Rattus norvegicus Kif1c Kinesin-like protein KIF1C

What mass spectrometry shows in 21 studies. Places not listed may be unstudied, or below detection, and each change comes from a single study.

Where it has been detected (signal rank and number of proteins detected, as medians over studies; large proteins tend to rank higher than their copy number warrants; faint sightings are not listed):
• spleen | #1100 of 2600 (1 study)
• spinal cord | #2400 of 7100 (1 study)
• bone marrow mesenchymal stromal cells | #2500 of 7300 (1 study)
• heart | #2000 of 4400 (6 studies, 1100 to 2700)
• heart left ventricle | #1900 of 3400 (3 studies, 880 to 2200)
• left ventricle | #2500 of 5400 (1 study)
• brain | #2000 of 3300 (1 study)
• lung | #2800 of 6400 (2 studies, 1800 to 3900)
• right ventricle | #2600 of 5300 (1 study)
• cardiomyocytes | #2700 of 5500 (1 study)
• right atrium | #2800 of 5700 (1 study)
• left atrium | #2800 of 5600 (1 study)
• lateral septum | #2300 of 3800 (1 study)
• primitive heart tube | #3200 of 7100 (1 study)
• kidney | #3500 of 7600 (2 studies, 3400 to 3600)
• heart primordium | #3400 of 7200 (1 study)
• neurointermediate lobe of pituitary | #3600 of 7800 (1 study)
• liver | #3100 of 4600 (3 studies, 920 to 4200)

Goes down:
• collagenase (24 h) vs untreated — precision-cut liver slices from adult Wistar rats cultured ex vivo — 1.6-fold (n=3)